**Trypanosoma cruzi Tc00.1047053509243.30 (Calpain-like cysteine peptidase) [Q4CVU6]**

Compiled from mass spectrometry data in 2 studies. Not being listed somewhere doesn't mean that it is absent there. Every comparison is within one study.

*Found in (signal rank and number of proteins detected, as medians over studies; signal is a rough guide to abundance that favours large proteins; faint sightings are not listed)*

• cultured cells: no. 270 of 1900 (1 study)
• cultured cells: no. 410 of 1900 (1 study)
• trypomastigotes: no. 830 of 3400 (1 study)
• epimastigotes: no. 1400 of 7500 (1 study)